## Pseudomonas putida PP_5252 (Amidohydrolase 3 domain-containing protein)

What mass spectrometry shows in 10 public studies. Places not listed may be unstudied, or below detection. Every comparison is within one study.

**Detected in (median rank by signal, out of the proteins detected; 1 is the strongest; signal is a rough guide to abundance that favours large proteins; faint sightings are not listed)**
  cultured cells — no. 1100 of 2100 (9 studies, middle half 1100 to 1200)

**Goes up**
  fleQ deletion vs parent strain, in engineered Pseudomonas putida KT2440 strain 2162 cells: 2.7x (n=4)
  acetate vs glucose as carbon source, in Pseudomonas putida KT2440 wild-type strain cultures: 7.5x (n=3)
  24 h vs 8 h in deepwell plates, in Pseudomonas putida KT2440 engineered strain 2595: 1.9x (n=3)
  48 h vs 8 h in deepwell plates, in Pseudomonas putida KT2440 engineered strain 2595: 2.2x (n=3)
  24 h vs 8 h in tubes, in Pseudomonas putida KT2440 engineered strain 2595: 1.8x (n=3)
  48 h vs 8 h in tubes, in Pseudomonas putida KT2440 engineered strain 2595: 2.2x (n=3)

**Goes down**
  L-malate added to D-alanine vs D-alanine alone, in engineered Pseudomonas putida KT2440 strain grown in M9 minimal medium: 3x (n=3)
  isoprenol vs no isoprenol, in Pseudomonas putida KT2440 strain HGL0640 cultured in M9 glucose medium: 4.8x (n=3)
  1 g/L isoprenol vs glucose, in Pseudomonas putida KT2440 wild-type cells carrying plasmid pTE518: 2.6x (n=2)
  2 g/L isoprenol vs glucose, in Pseudomonas putida KT2440 wild-type cells carrying plasmid pTE518: 2.8x (n=2)